Title: Glycine max LOC100306450, NADH dehydrogenase [ubiquinone] 1 beta subcomplex subunit 7

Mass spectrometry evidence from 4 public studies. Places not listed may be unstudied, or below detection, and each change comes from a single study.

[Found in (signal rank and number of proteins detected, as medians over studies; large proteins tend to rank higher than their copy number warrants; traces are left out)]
• radicle; #710 of 3100 (1 study)
• root; #1300 of 5500 (1 study)
• leaf; #1700 of 7200 (1 study)
• alternative protein food; #1900 of 4300 (1 study)